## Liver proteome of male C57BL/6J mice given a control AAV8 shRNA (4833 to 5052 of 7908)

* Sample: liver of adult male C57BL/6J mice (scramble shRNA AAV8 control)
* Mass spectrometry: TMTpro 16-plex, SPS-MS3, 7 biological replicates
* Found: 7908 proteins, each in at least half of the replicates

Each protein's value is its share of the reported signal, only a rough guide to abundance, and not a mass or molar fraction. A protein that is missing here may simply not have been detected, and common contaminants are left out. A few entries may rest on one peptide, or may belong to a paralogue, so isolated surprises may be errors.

* Sf3b6, Splicing factor 3B subunit 6 [P59708]: 27 ppm
* Scaf4, SR-related and CTD-associated factor 4 [Q7TSH6]: 27 ppm
* Pomp, Proteasome maturation protein [Q9CQT5]: 27 ppm
* Cep170b, Centrosomal protein of 170 kDa protein B [Q80U49]: 27 ppm
* Tom1l1, TOM1-like protein 1 [Q923U0]: 27 ppm
* Ces2b, Carboxylic ester hydrolase [Q6PDB7]: 27 ppm
* Ogn, Mimecan [Q62000]: 27 ppm
* Abhd5, 1-acylglycerol-3-phosphate O-acyltransferase ABHD5 [Q9DBL9]: 27 ppm
* N4bp2l2, NEDD4-binding protein 2-like 2 [Q8JZS6]: 27 ppm
* Nol8, Nucleolar protein 8 [Q3UHX0]: 27 ppm
* Ppil1, Peptidyl-prolyl cis-trans isomerase-like 1 [Q9D0W5]: 27 ppm
* Cdc123, Translation initiation factor eIF2 assembly protein [Q8CII2]: 27 ppm
* Tymp, Thymidine phosphorylase [Q99N42]: 27 ppm
* Smg8, Nonsense-mediated mRNA decay factor SMG8 [Q8VE18]: 27 ppm
* Serpine2, Glia-derived nexin [Q07235]: 27 ppm
* Ddx56, Probable ATP-dependent RNA helicase DDX56 [Q9D0R4]: 27 ppm
* Qrich1, Transcriptional regulator QRICH1 [Q3UA37]: 27 ppm
* Kras, GTPase KRas [P32883]: 27 ppm
* Nectin1, Nectin-1 [Q9JKF6]: 27 ppm
* Atl1, Atlastin-1 [Q8BH66]: 27 ppm
* Fbxw11, F-box/WD repeat-containing protein 11 [Q5SRY7]: 27 ppm
* Rab33b, Ras-related protein Rab-33B [O35963]: 27 ppm
* Tmem256, Transmembrane protein 256 [F6YWB5]: 27 ppm
* Cmtm6, CKLF-like MARVEL transmembrane domain-containing protein 6 [Q9CZ69]: 27 ppm
* Septin11, Septin-11 [Q8C1B7]: 27 ppm
* H2-T23, H-2 class I histocompatibility antigen, D-37 alpha chain [P06339]: 27 ppm
* Irs2, Insulin receptor substrate 2 [P81122]: 27 ppm
* Pofut1, GDP-fucose protein O-fucosyltransferase 1 [Q91ZW2]: 27 ppm
* Pygm, Glycogen phosphorylase, muscle form [Q9WUB3]: 27 ppm
* Tmcc1, Transmembrane and coiled-coil domains protein 1 [Q69ZZ6]: 27 ppm
* Zfand2b, AN1-type zinc finger protein 2B [Q91X58]: 27 ppm
* Pfkfb2, 6-phosphofructo-2-kinase/fructose-2,6-bisphosphatase 2 [P70265]: 26 ppm
* Gltp, Glycolipid transfer protein [Q9JL62]: 26 ppm
* Klhl22, Kelch-like protein 22 [Q99JN2]: 26 ppm
* Trafd1, TRAF-type zinc finger domain-containing protein 1 [Q3UDK1]: 26 ppm
* Alg8, Dolichyl pyrophosphate Glc1Man9GlcNAc2 alpha-1,3-glucosyltransferase [Q6P8H8]: 26 ppm
* Ppbp, Chemokine subfamily B Cys-X-Cys [Q9EQI5]: 26 ppm
* Bad, Bcl2-associated agonist of cell death [Q61337]: 26 ppm
* Arpin, Arpin [Q9D0A3]: 26 ppm
* Herc2, E3 ubiquitin-protein ligase HERC2 [Q4U2R1]: 26 ppm
* Lysmd3, LysM and putative peptidoglycan-binding domain-containing protein 3 [Q99LE3]: 26 ppm
* Adap2, Arf-GAP with dual PH domain-containing protein 2 [Q8R2V5]: 26 ppm
* B4gat1, Beta-1,4-glucuronyltransferase 1 [Q8BWP8]: 26 ppm
* Dimt1, Dimethyladenosine transferase [Q9D0D4]: 26 ppm
* Rwdd4, RWD domain-containing protein 4 [Q9CPR1]: 26 ppm
* Asxl3, Putative Polycomb group protein ASXL3 [Q8C4A5]: 26 ppm
* Slc44a2, Choline transporter-like protein 2 [Q8BY89]: 26 ppm
* Cox7c, Cytochrome c oxidase subunit 7C, mitochondrial [P17665]: 26 ppm
* Dhrsx, Polyprenol dehydrogenase [Q8VBZ0]: 26 ppm
* Nmrk1, Nicotinamide riboside kinase 1 [Q91W63]: 26 ppm
* Acot4, Peroxisomal succinyl-coenzyme A thioesterase [Q8BWN8]: 26 ppm
* Stmn1, Stathmin [P54227]: 26 ppm
* Syf2, Pre-mRNA-splicing factor SYF2 [Q9D198]: 26 ppm
* Fam98c, Family with sequence similarity 98, member C [E9PYD1]: 26 ppm
* Slc25a40, Mitochondrial glutathione transporter SLC25A40 [Q8BGP6]: 26 ppm
* Mettl2, tRNA N(3)-cytidine methyltransferase METTL2 [Q8BMK1]: 26 ppm
* Nebl, LIM zinc-binding domain-containing Nebulette [Q9DC07]: 26 ppm
* Rnf181, E3 ubiquitin-protein ligase RNF181 [Q9CY62]: 26 ppm
* Hscb, Iron-sulfur cluster co-chaperone protein HscB [A0A0R4J0T0]: 26 ppm
* Znf330, Zinc finger protein 330 [Q922H9]: 26 ppm
* Mtmr12, Myotubularin-related protein 12 [Q80TA6]: 26 ppm
* Brd8, Bromodomain-containing protein 8 [D3YZC8]: 26 ppm
* Epn2, Epsin-2 [Q8CHU3]: 26 ppm
* Syne1, Nesprin-1 [A0A1L1STC6]: 26 ppm
* Copz2, Coatomer subunit zeta-2 [Q9JHH9]: 26 ppm
* Slc16a12, Monocarboxylate transporter 12 [Q8BGC3]: 26 ppm
* Csnk1e, Casein kinase I isoform epsilon [Q9JMK2]: 26 ppm
* Agps, Alkyldihydroxyacetonephosphate synthase, peroxisomal [Q8C0I1]: 26 ppm
* Eif4ebp2, Eukaryotic translation initiation factor 4E-binding protein 2 [P70445]: 26 ppm
* Irf2bpl, Probable E3 ubiquitin-protein ligase IRF2BPL [Q8K3X4]: 26 ppm
* Ubl3, Ubiquitin-like protein 3 [Q9Z2M6]: 26 ppm
* Rpp38, Ribonuclease P protein subunit p38 [Q80UU2]: 26 ppm
* Ranbp6, Ran-binding protein 6 [Q8BIV3]: 26 ppm
* RtcA, RNA 3'-terminal phosphate cyclase [Q9D7H3]: 26 ppm
* Chd8, Chromodomain-helicase-DNA-binding protein 8 [Q09XV5]: 26 ppm
* Coro2b, Coronin-2B [Q8BH44]: 26 ppm
* Eed, Polycomb protein EED [Q921E6]: 26 ppm
* Rsf1, Remodeling and spacing factor 1 [E9PWW9]: 26 ppm
* Iqsec1, IQ motif and SEC7 domain-containing protein 1 [Q8R0S2]: 26 ppm
* Prcc, Papillary Renal Cell carcinoma (Translocation-associated) [Q9EQC8]: 26 ppm
* Tuba8, Tubulin alpha-8 chain [Q9JJZ2]: 26 ppm
* Heatr6, HEAT repeat-containing protein 6 [Q6P1G0]: 26 ppm
* Trp53i11, Tumor protein p53-inducible protein 11 [Q4QQM4]: 26 ppm
* Crlf3, Cytokine receptor-like factor 3 [Q9Z2L7]: 26 ppm
* Cdc42bpg, Serine/threonine-protein kinase MRCK gamma [Q80UW5]: 26 ppm
* Arih2, E3 ubiquitin-protein ligase ARIH2 [Q9Z1K6]: 26 ppm
* Pdpr, Pyruvate dehydrogenase phosphatase regulatory subunit, mitochondrial [Q7TSQ8]: 26 ppm
* Anp32e, Acidic leucine-rich nuclear phosphoprotein 32 family member E [P97822]: 26 ppm
* Stat5b, Signal transducer and activator of transcription 5B [P42232]: 26 ppm
* Tnfaip8l1, Tumor necrosis factor alpha-induced protein 8-like protein 1 [Q8K288]: 26 ppm
* Acsl6, Long-chain-fatty-acid--CoA ligase 6 [Q91WC3]: 26 ppm
* Rtp3, Receptor-transporting protein 3 [Q5QGU6]: 26 ppm
* Pom121, Nuclear envelope pore membrane protein POM 121 [Q8K3Z9]: 26 ppm
* Carmil1, F-actin-uncapping protein LRRC16A [Q6EDY6]: 26 ppm
* Mt-Cyb, Cytochrome b [P00158]: 26 ppm
* Postn, Periostin [Q62009]: 26 ppm
* Sdf2, Stromal cell-derived factor 2 [Q9DCT5]: 26 ppm
* Eif4ebp1, Eukaryotic translation initiation factor 4E-binding protein 1 [Q60876]: 26 ppm
* Qpctl, Glutaminyl-peptide cyclotransferase-like protein [Q8BH73]: 26 ppm
* Cops8, COP9 signalosome complex subunit 8 [Q8VBV7]: 26 ppm
* Cyp2c67, Cytochrome P450, family 2, subfamily c, polypeptide 67 [Q569X9]: 26 ppm
* Etv6, Transcription factor ETV6 [P97360]: 26 ppm
* Dennd1a, DENN domain-containing protein 1A [Q8K382]: 25 ppm
* Lsm12, Protein LSM12 [Q9D0R8]: 25 ppm
* Gmpr2, GMP reductase 2 [Q99L27]: 25 ppm
* Poglut2, Protein O-glucosyltransferase 2 [Q9JHP7]: 25 ppm
* Ppfia3, Liprin-alpha-3 [P60469]: 25 ppm
* Osgepl1, tRNA N6-adenosine threonylcarbamoyltransferase, mitochondrial [Q6PEB4]: 25 ppm
* Dgat1, Diacylglycerol O-acyltransferase 1 [Q9Z2A7]: 25 ppm
* Nav2, Neuron navigator 2 [V9GX91]: 25 ppm
* Hmgb3, High mobility group protein B3 [O54879]: 25 ppm
* Micos10, MICOS complex subunit Mic10 [Q7TNS2]: 25 ppm
* Pde8a, High affinity cAMP-specific and IBMX-insensitive 3',5'-cyclic phosphodiesterase 8A [O88502]: 25 ppm
* Mapkap1, Target of rapamycin complex 2 subunit MAPKAP1 [Q8BKH7]: 25 ppm
* Mtmr2, Phosphatidylinositol-3,5-bisphosphate 3-phosphatase MTMR2 [Q9Z2D1]: 25 ppm
* Xpc, DNA repair protein complementing XP-C cells homolog [P51612]: 25 ppm
* Gtf2a2, Transcription initiation factor IIA subunit 2 [Q80ZM7]: 25 ppm
* Bin2, Bridging integrator 2 [S4R270]: 25 ppm
* Dohh, Deoxyhypusine hydroxylase [Q99LN9]: 25 ppm
* Smim26, Gene model 561, (NCBI) [Q3V460]: 25 ppm
* Armc8, Armadillo repeat-containing protein 8 [G3X920]: 25 ppm
* Ubqln4, Ubiquilin-4 [Q99NB8]: 25 ppm
* Clcn3, H(+)/Cl(-) exchange transporter 3 [P51791]: 25 ppm
* Pcnt, Pericentrin [P48725]: 25 ppm
* Mrpl23, Large ribosomal subunit protein uL23m [O35972]: 25 ppm
* Cd44, CD44 antigen [P15379]: 25 ppm
* Fxn, Frataxin, mitochondrial [O35943]: 25 ppm
* Hgsnat, Heparan-alpha-glucosaminide N-acetyltransferase [Q3UDW8]: 25 ppm
* Samd9l, Sterile alpha motif domain-containing protein 9-like [Q69Z37]: 25 ppm
* Tbl1xr1, F-box-like/WD repeat-containing protein TBL1XR1 [Q8BHJ5]: 25 ppm
* Pam16, Mitochondrial import inner membrane translocase subunit TIM16 [Q9CQV1]: 25 ppm
* Akt1, RAC-alpha serine/threonine-protein kinase [P31750]: 25 ppm
* Smurf2, E3 ubiquitin-protein ligase SMURF2 [A2A5Z6]: 25 ppm
* Gpkow, G-patch domain and KOW motifs-containing protein [Q56A08]: 25 ppm
* Retreg3, Reticulophagy regulator 3 [Q9CQV4]: 25 ppm
* Ephb4, Ephrin type-B receptor 4 [P54761]: 25 ppm
* Brd3, Bromodomain-containing protein 3 [Q8K2F0]: 25 ppm
* Chmp4c, Charged multivesicular body protein 4c [Q9D7F7]: 25 ppm
* Crtc2, CREB-regulated transcription coactivator 2 [Q3U182]: 25 ppm
* Gpr182, G-protein-coupled receptor 182 [G3X9R9]: 25 ppm
* Rrp1b, Ribosomal RNA processing protein 1 homolog B [Q91YK2]: 25 ppm
* Kat6a, Histone acetyltransferase KAT6A [Q8BZ21]: 25 ppm
* Adck1, AarF domain-containing protein kinase 1 [Q9D0L4]: 25 ppm
* Rcbtb2, RCC1 and BTB domain-containing protein 2 [Q99LJ7]: 25 ppm
* Pex10, Peroxisome biogenesis factor 10 [B1AUE5]: 25 ppm
* Thada, tRNA (32-2'-O)-methyltransferase regulator THADA [A8C756]: 25 ppm
* Vma12, Vacuolar ATPase assembly protein VMA12 [Q5SYH2]: 25 ppm
* Ecd, Protein ecdysoneless homolog [Q9CS74]: 25 ppm
* Itga2b, Integrin alpha-IIb [Q9QUM0]: 25 ppm
* Mterf2, Transcription termination factor 2, mitochondrial [Q8BKY8]: 25 ppm
* Fmnl2, Formin-like protein 2 [A2APV2]: 25 ppm
* Creb3l3, Cyclic AMP-responsive element-binding protein 3-like protein 3 [Q91XE9]: 25 ppm
* Polr3b, DNA-directed RNA polymerase III subunit RPC2 [P59470]: 24 ppm
* Tacc1, Transforming acidic coiled-coil-containing protein 1 [Q6Y685]: 24 ppm
* Vti1b, Vesicle transport through interaction with t-SNAREs 1B homolog [Q91XH6]: 24 ppm
* Bysl, Bystin [O54825]: 24 ppm
* Selenok, Selenoprotein K [Q9JLJ1]: 24 ppm
* Micall1, MICAL-like protein 1 [Q8BGT6]: 24 ppm
* Sod3, Extracellular superoxide dismutase [Cu-Zn] [O09164]: 24 ppm
* Elmo2, Engulfment and cell motility protein 2 [Q8BHL5]: 24 ppm
* Sh3bgrl3, SH3 domain-binding glutamic acid-rich-like protein 3 [Q91VW3]: 24 ppm
* Igkv1-135, Immunoglobulin kappa variable 1-135 [A0A0B4J1H7]: 24 ppm
* Uckl1, Uridine-cytidine kinase-like 1 [Q91YL3]: 24 ppm
* Prkca, Protein kinase C [Q4VA93]: 24 ppm
* Hmgn2, Non-histone chromosomal protein HMG-17 [P09602]: 24 ppm
* Ddx3y, ATP-dependent RNA helicase DDX3Y [Q62095]: 24 ppm
* Sptlc1, Serine palmitoyltransferase 1 [O35704]: 24 ppm
* Ncor2, Nuclear receptor corepressor 2 [Q9WU42]: 24 ppm
* Ccm2, Cerebral cavernous malformations protein 2 homolog [Q8K2Y9]: 24 ppm
* Ggps1, Geranylgeranyl pyrophosphate synthase [Q9WTN0]: 24 ppm
* Gna12, Guanine nucleotide-binding protein subunit alpha-12 [P27600]: 24 ppm
* Arl5a, ADP-ribosylation factor-like protein 5A [Q80ZU0]: 24 ppm
* Rbck1, RanBP-type and C3HC4-type zinc finger-containing protein 1 [Q9WUB0]: 24 ppm
* Igfbp4, Insulin-like growth factor-binding protein 4 [P47879]: 24 ppm
* Cst6, Cystatin E/M [Q9D1B1]: 24 ppm
* Mrps18b, Small ribosomal subunit protein mS40 [Q99N84]: 24 ppm
* Dnajc24, DnaJ homolog subfamily C member 24 [Q91ZF0]: 24 ppm
* Cdadc1, Cytidine and dCMP deaminase domain-containing protein 1 [Q8BMD5]: 24 ppm
* Nudt6, Nucleoside diphosphate-linked moiety X motif 6 [Q8CH40]: 24 ppm
* Fam210b, Protein FAM210B, mitochondrial [Q9D8B6]: 24 ppm
* Adtrp, Androgen-dependent TFPI-regulating protein [Q8C138]: 24 ppm
* Wdr73, Integrator complex assembly factor WDR73 [Q9CWR1]: 24 ppm
* Ilrun, Protein ILRUN [Q3TT38]: 24 ppm
* Mars2, Methionine--tRNA ligase, mitochondrial [Q499X9]: 24 ppm
* Phlda1, Pleckstrin homology-like domain family A member 1 [Q62392]: 24 ppm
* Anxa13, Annexin A13 [Q99JG3]: 24 ppm
* Parp16, Protein mono-ADP-ribosyltransferase PARP16 [Q7TMM8]: 24 ppm
* St3gal1, CMP-N-acetylneuraminate-beta-galactosamide-alpha-2,3-sialyltransferase 1 [P54751]: 24 ppm
* Ehbp1, EH domain-binding protein 1 [Q69ZW3]: 24 ppm
* Armh3, Armadillo-like helical domain-containing protein 3 [Q6PD19]: 24 ppm
* Trit1, tRNA dimethylallyltransferase [Q80UN9]: 24 ppm
* Gga3, ADP-ribosylation factor-binding protein GGA3 [Q8BMI3]: 24 ppm
* Thoc7, THO complex subunit 7 homolog [Q7TMY4]: 24 ppm
* Tdrkh, Tudor and KH domain-containing protein [Q80VL1]: 24 ppm
* Ankzf1, tRNA endonuclease ANKZF1 [Q80UU1]: 24 ppm
* Ogfod3, 2-oxoglutarate and iron-dependent oxygenase domain-containing protein 3 [Q9D136]: 24 ppm
* Rabac1, Prenylated Rab acceptor protein 1 [Q9Z0S9]: 24 ppm
* Lama4, Laminin subunit alpha-4 [P97927]: 24 ppm
* Nol9, Polynucleotide 5'-hydroxyl-kinase NOL9 [Q3TZX8]: 24 ppm
* Abcb6, ATP-binding cassette sub-family B member 6 [Q9DC29]: 24 ppm
* Rbms1, RNA-binding motif, single-stranded-interacting protein 1 [Q91W59]: 24 ppm
* Q9D9H8, Mitochondrial protein C2orf69 homolog: 24 ppm
* Eps8, Epidermal growth factor receptor kinase substrate 8 [Q08509]: 24 ppm
* Rb1cc1, RB1-inducible coiled-coil protein 1 [Q9ESK9]: 24 ppm
* Zhx1, Zinc fingers and homeoboxes protein 1 [P70121]: 24 ppm
* Map2k7, Dual specificity mitogen-activated protein kinase kinase 7 [Q8CE90]: 24 ppm
* Man2a2, Alpha-mannosidase 2x [Q8BRK9]: 24 ppm
* Yif1b, Protein YIF1B [Q9CX30]: 24 ppm
* Ighv1-22, Immunoglobulin heavy variable 1-22 [A0A075B5U7]: 24 ppm
* Polr3a, DNA-directed RNA polymerase subunit [B2RXC6]: 24 ppm
* Tmem120a, Transmembrane protein 120A [Q8C1E7]: 24 ppm
* Ddx28, Probable ATP-dependent RNA helicase DDX28 [Q9CWT6]: 24 ppm
* Tbc1d23, TBC1 domain family member 23 [Q8K0F1]: 24 ppm
* Utp6, U3 small nucleolar RNA-associated protein 6 homolog [Q8VCY6]: 24 ppm
* Glb1l, Beta-galactosidase-1-like protein [Q8VC60]: 24 ppm
* Znf608, Zinc finger protein 608 [Q56A10]: 24 ppm
* Adgrl2, Adhesion G protein-coupled receptor L2 [A0A0G2JG66]: 24 ppm
* Arhgap26, Rho GTPase-activating protein 26 [Q6ZQ82]: 23 ppm
* Tango6, Transport and Golgi organization protein 6 homolog [Q8C3S2]: 23 ppm
* Atrn, Attractin [Q9WU60]: 23 ppm